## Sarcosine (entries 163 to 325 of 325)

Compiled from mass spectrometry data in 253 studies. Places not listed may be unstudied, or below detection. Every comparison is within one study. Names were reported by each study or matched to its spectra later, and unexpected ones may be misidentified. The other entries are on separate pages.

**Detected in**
hematopoietic stem and progenitor cells (Mus musculus) [1 study]
tumor-infiltrating neutrophils (Mus musculus) [1 study]
cecum (Mus musculus with microbial community) [1 study]
intestinal epithelial cells (Mus musculus) [1 study]
Fh1fl/fl cells (Mus musculus) [1 study]
Fh1-/- cells (Mus musculus) [1 study]
kidney epithelial cells (Mus musculus) [1 study]
heart ventricle (Mus musculus) [1 study]
subcutaneous adipose tissue (Mus musculus) [1 study]
CD8+ T cells (Mus musculus) [1 study]
heart (Mus musculus) [1 study]
tumor-associated myeloid cells (Mus musculus) [1 study]
cecal contents (Mus musculus with Eggerthella lenta) [1 study]
large intestine contents (Mus musculus) [1 study]
large intestine contents (Mus musculus with Eggerthella lenta) [1 study]
small intestine contents (Mus musculus with Eggerthella lenta) [1 study]
dorsal root ganglion (Mus musculus) [1 study]
fetal liver (Mus musculus) [1 study]
placenta (Mus musculus) [1 study]
HY19636 cells (Mus musculus) [1 study]
embryonic liver (Mus musculus) [1 study]
embryonic cerebrospinal fluid (Mus musculus) [1 study]
colon mucosa (Mus musculus) [1 study]
extraocular muscle (Mus musculus) [1 study]
quadriceps muscle (Mus musculus) [1 study]
microglia (Mus musculus) [1 study]
stomach contents (Mus musculus) [1 study]
proximal small intestine contents (Mus musculus) [1 study]
mid small intestine contents (Mus musculus) [1 study]
distal small intestine contents (Mus musculus) [1 study]
feces (Mus musculus with Limosilactobacillus reuteri) [1 study]
cerebral cortex (Mus musculus) [1 study]
lung tumor-derived cell lines (Mus musculus) [1 study]
3T3-L1 cells (Mus musculus) [1 study]
natural killer cells (Mus musculus) [1 study]
small cell lung cancer cells (Mus musculus) [1 study]
cultured cells (Navicula perminuta) [1 study]
cultured cells (Nitzschia lecointei) [1 study]
skeletal muscle (Oryctolagus cuniculus) [1 study]
rumen fluid (Ovis aries) [1 study]
kidney cortex (Rattus norvegicus) [1 study]
kidney outer medulla (Rattus norvegicus) [1 study]
urine (Rattus norvegicus) [1 study]
H9c2 cells (Rattus norvegicus) [1 study]
hippocampus (Rattus norvegicus) [1 study]
gastrocnemius muscle (Rattus norvegicus) [1 study]
heart (Rattus norvegicus) [1 study]
kidney (Rattus norvegicus) [1 study]
lung (Rattus norvegicus) [1 study]
brown adipose tissue (Rattus norvegicus) [1 study]
white adipose tissue (Rattus norvegicus) [1 study]
cerebral cortex (Rattus norvegicus) [1 study]
feces (Sus scrofa) [1 study]
feces (Sus scrofa with Escherichia coli) [1 study]
liver (Sus scrofa) [1 study]
tadpole (Xenopus tropicalis) [1 study]
kernel (Zea mays) [1 study]
gut (microbial community with Mus musculus) [1 study]
small intestine contents (microbial community with Mus musculus) [1 study]
cecal contents (microbial community with Mus musculus) [1 study]
feces (microbial community with Mus musculus) [1 study]
open ocean surface seawater (microbial community) [1 study]
sea ice (microbial community) [1 study]
small intestine lumen (microbial community with Homo sapiens) [1 study]
stool (microbial community with Homo sapiens) [1 study]
open ocean seawater (microbial community) [1 study]
coastal seawater (microbial community) [1 study]
surface seawater (microbial community) [1 study]
deep chlorophyll maximum (microbial community) [1 study]
seawater (microbial community) [1 study]
oceanic water column (microbial community) [1 study]

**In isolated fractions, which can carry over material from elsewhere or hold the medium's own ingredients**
culture medium (Mus musculus) [2 studies]
endometrial mesenchymal stem cells, culture medium (Homo sapiens) [1 study]
cardiac fibroblasts, culture medium (Homo sapiens) [1 study]
CAR-T cells, culture medium (Homo sapiens) [1 study]
liver interstitial fluid, interstitial fluid (Mus musculus) [1 study]
HEC-1-A cells, culture medium (Streptococcus pyogenes with Homo sapiens) [1 study]
surface seawater, particulate matter (microbial community) [1 study]
reactor water, culture medium (microbial community) [1 study]

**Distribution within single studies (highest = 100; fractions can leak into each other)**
Mus musculus: liver 100, lung 8, kidney 4, heart 2
Mus musculus: liver interstitial fluid interstitial fluid 100, kidney interstitial fluid interstitial fluid 3, lung interstitial fluid interstitial fluid 3, heart interstitial fluid interstitial fluid 2

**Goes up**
MDI differentiation day 4 vs undifferentiated, in mouse 3T3-L1 cells: quantified only in Day 4 (n=3)
low-dose glucagon vs placebo, both at 71 h of infusion, in blood plasma of healthy adults with overweight or obesity: 1.6-fold (n=10)
1% choline diet vs control diet, in serum of C57BL/6J mice with orthotopic pancreatic ductal adenocarcinoma tumors: 2.4-fold (n=5)
STZ plus high-fat diet (STAM) vs control at 4 weeks of age, in serum of male C57BL/6 STAM-model mice at 4 weeks of age: 2-fold (n=5)
STZ plus high-fat diet (STAM) vs control at 7 weeks of age, in serum of male C57BL/6 STAM-model mice at 7 weeks of age: 2.4-fold (n=5)
STZ plus high-fat diet (STAM) vs control at 10 weeks of age, in serum of male C57BL/6 STAM-model mice at 10 weeks of age: 2.2-fold (n=5)
serine-free vs serine-replete medium, in GOT1 knockout cells, in activated CD8+ T cells from mouse spleen and lymph nodes, cultured in vitro: 2.5-fold (n=3)
GOT1 knockout vs wild type, in serine-free medium, in activated CD8+ T cells from mouse spleen and lymph nodes, cultured in vitro: 1.5-fold (n=3)
DSS colitis (1.5% DSS for 5 days) vs control, in cecal contents of C57BL/6 mice: 6.2-fold (n=5)
36 °C vs 22 °C ambient temperature for 7 days, in cecal contents of mice: 3.4-fold (n=10)
14SM colonization vs germ-free, both on fiber-free diet, in cecal contents of BALB/c mice colonized with a 14-member synthetic human gut microbiota vs cecal contents of germ-free BALB/c mice: 1.6-fold (n=4)
14SM colonization vs germ-free, both on fiber-rich diet, in cecal contents of BALB/c mice colonized with a 14-member synthetic human gut microbiota vs cecal contents of germ-free BALB/c mice: 1.7-fold (n=4)
4 °C vs -1 °C, both at salinity 32, in axenic cultures of the sea-ice diatom Nitzschia lecointei: 1.7-fold (n=3)
4 h methionine removal vs 0 h (methionine-supplemented), in met6 knockout Saccharomyces cerevisiae CEN.PK cells: 3.9-fold (n=3)
15 h methionine removal vs 0 h (methionine-supplemented), in met6 knockout Saccharomyces cerevisiae CEN.PK cells: 5-fold (n=3)
4 h after SAM withdrawal vs 0 h, in SAM1 SAM2 double-knockout Saccharomyces cerevisiae cells (CEN.PK): 2.9-fold (n=3)
6 h after SAM withdrawal vs 0 h, in SAM1 SAM2 double-knockout Saccharomyces cerevisiae cells (CEN.PK): 3.3-fold (n=3)
15 h after SAM withdrawal vs 0 h, in SAM1 SAM2 double-knockout Saccharomyces cerevisiae cells (CEN.PK): 4.8-fold (n=3)
5 nM rotenone vs vehicle (DMSO), in whole zebrafish embryos at 48 h post-fertilization: 4.7-fold (n=3)
colorectal adenoma vs healthy controls, in human feces: 1.7-fold (n=30)
5 days low serum vs standard culture, patient fibroblasts, in cultured human fibroblasts from patients: 1.7-fold (n=7)
Dars2 knockout vs control, both Dars2 fl/fl mice given tamoxifen, in intestinal epithelial cells from the proximal small intestine of adult Dars2 fl/fl mice: 3.3-fold (n=8)
100 nM folic acid vs 2,000 nM folic acid (6 days), in human K562 cells cultured in RPMI: 1.9-fold (n=4)
100 nM folic acid for 8 days vs 2,000 nM folic acid, in human K562 cells: 1.8-fold (n=3)
100 nM vs 2000 nM folic acid for 6 days, both with vehicle, in human K562 cells: 1.6-fold (n=4)
ndufs2-/- vs wild type, in whole 7-day-old zebrafish larvae: 3.2-fold (n=3)
Pseudomonas aeruginosa sepsis (18 h) vs saline infusion, in liver of pigs: 4.8-fold (n=9)
chronic 10% CCl4 vs olive oil control, in liver of mice: 1.6-fold (n=6)
BCS plus copper chloride vs BCS alone, in human NALM6 leukemia cells: 1.7-fold (n=3)
pyruvate and uridine supplementation vs none, both with 50 uM BCS, in human SEM leukemia cells: 1.6-fold (n=3)
pyruvate and uridine vs vehicle, in human SEM leukemia cells: 1.8-fold (n=3)
SLC31A1 knockout vs control sgRNA, both vehicle, in human SEM leukemia cells expressing Cas9 and an SLC31A1-targeting sgRNA vs human SEM leukemia cells expressing Cas9 and a control intergenic sgRNA: 1.5-fold (n=3)
pyruvate and uridine vs vehicle, in control sgRNA cells, in human SEM leukemia cells expressing Cas9 and a control intergenic sgRNA: 2.1-fold (n=3)
pyruvate and uridine vs vehicle, in SLC31A1 knockout cells, in human SEM leukemia cells expressing Cas9 and an SLC31A1-targeting sgRNA: 1.6-fold (n=3)
streptozotocin vs control, in skeletal muscle of mice: 3.2-fold (n=6)
last week before death vs more than 12 weeks before death, in urine of patients with lung cancer: 4.1-fold (n=26)
2 weeks before death vs more than 12 weeks before death, in urine of patients with lung cancer: 3.4-fold (n=18)
3 weeks before death vs more than 12 weeks before death, in urine of patients with lung cancer: 2.4-fold (n=12)
males vs females, both 5 days old, in whole adult Drosophila melanogaster flies: 7.2-fold (n=3)

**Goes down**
day 7 of differentiation vs day 0, control siRNA, in mouse 3T3-L1 cells: 2-fold (n=3)
aged vs young, in blood plasma of C57BL/6 mice: 1.8-fold (n=5)
GHR knockout vs wild type, in plasma of fasted young adult male mice of the global GHR knockout line: 1.6-fold (n=6)
Snell dwarf vs normal, in plasma of fasted young adult male mice of the Snell line: 1.8-fold (n=6)
septic shock vs ambulatory controls, in plasma from adult humans: 1.6-fold (n=19)
HER2 breast cancer vs women without breast cancer, in plasma of adult women: 1.6-fold (n=9)
luminal B breast cancer vs women without breast cancer, in plasma of adult women: 1.6-fold (n=9)
LPS priming and ATP stimulation vs untreated, in bone marrow-derived macrophages from mice, cultured with L929-conditioned medium: 4.4-fold (n=4)
vancomycin vs placebo, both on high-fat diet, in cecal contents of 129S1/SvImJ mice: 1.9-fold (n=4)
metronidazole vs placebo, both on high-fat diet, in cecal contents of C57BL/6J mice: 3.9-fold (n=4)
vancomycin vs placebo, both on high-fat diet, in cecal contents of C57BL/6J mice: 4.3-fold (n=4)
ampicillin vs vehicle, both with mock gavage, in cecum tissue of 8-week-old female C57BL/6J mice: 1.9-fold (n=5)
Noxa knockdown vs control lentivirus, in human cultured cells stably transduced with lentivirus: 2.1-fold (n=3)
amoxicillin vs vehicle, in luminal contents of the distal small intestine of C57BL/6 mice: 9.4-fold (n=6)
high-fat diet vs control diet, both saline-treated, in gastrocnemius muscle of mice: 4-fold (n=5)
mdx vs C57BL10 control, both sedentary, in gastrocnemius muscle of adult male mice: 1.7-fold (n=5)
8 weeks of endurance training vs sedentary control, males, in gastrocnemius muscle of young adult F344 rats: 1.7-fold (n=5)
7 days hindlimb immobilization vs control, in gastrocnemius muscle of 11-week-old male C57BL/6J mice: 2.4-fold (n=4)
FoxO1 transgenic vs wild type, in gastrocnemius muscle of 11-week-old male C57BL/6J mice: 1.8-fold (n=4)
48 h fasting vs control, in gastrocnemius muscle of 4-month-old male C57BL/6J mice: 4.5-fold (n=4)
Lewis lung carcinoma tumor-bearing vs control, in gastrocnemius muscle of 4-month-old male C57BL/6J mice: 1.5-fold (n=4)
11-day hindlimb immobilization vs control, in gastrocnemius muscle of 4-month-old male FoxO1,3,4flox/flox mice: 1.9-fold (n=4)
CDAHFD for 1 week vs standard chow diet, in liver of adult male C57BL/6J mice: 8.7-fold (n=6)
CDAHFD for 4 weeks vs standard chow diet, in liver of adult male C57BL/6J mice: 6.1-fold (n=6)
involution day 4 vs lactation day 10, in liver of female rats: 5.3-fold (n=4)
high-fat diet vs normal chow diet, in liver of adult male and female C57BL/6J mice: 1.5-fold (n=39)
Exoc5 knockdown vs control, in canine MDCK kidney cells: 2.3-fold (n=6)
long-chain triglyceride ketogenic diet vs control diet, in WM3000 human melanoma xenograft tumors in mice: 1.6-fold (n=12)
amoxicillin vs vehicle, in luminal contents of the mid small intestine of C57BL/6 mice: 6.5-fold (n=6)
BCS vs vehicle, in human NALM6 leukemia cells: 2.9-fold (n=3)
BCS vs vehicle, in human NALM6 leukemia cells: 2.5-fold (n=3)
BCS copper chelation (6-8 days) vs vehicle, in human NALM6 B-cell acute lymphoblastic leukemia cells: 1.8-fold (n=3)
melanized pupae vs red-eye pupae, in whole pupae of the alfalfa leafcutting bee Megachile rotundata: 4.2-fold (n=20)
anticyclonic vs cyclonic eddy center, 20 m above deep chlorophyll maximum, in suspended particulate matter from the North Pacific Subtropical Gyre collected on 0.2 um filters: 2.7-fold (n=3)
anticyclonic vs cyclonic eddy center, 10 m below deep chlorophyll maximum, in suspended particulate matter from the North Pacific Subtropical Gyre collected on 0.2 um filters: 2.8-fold (n=3)
Ndufs4 knockout vs wild type, in urine of fasted male mice: 7-fold (n=25)

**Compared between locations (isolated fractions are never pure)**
kidney vs liver, in Mus musculus: 32-fold lower (n=3)
liver vs heart, in Mus musculus: 46-fold higher (n=8)
liver vs heart interstitial fluid, in Mus musculus interstitial fluid: 44-fold higher (n=8)
lung vs heart, in Mus musculus: 4.5-fold higher (n=7)
lung vs heart interstitial fluid, in Mus musculus interstitial fluid: 2.4-fold higher (n=8)
175 m vs deep chlorophyll maximum, in suspended particulate matter from the North Pacific Subtropical Gyre collected on 0.2 um filters: 4.5-fold lower (n=33)
tumor interstitial fluid vs plasma, in Mus musculus: 3.1-fold lower (n=14)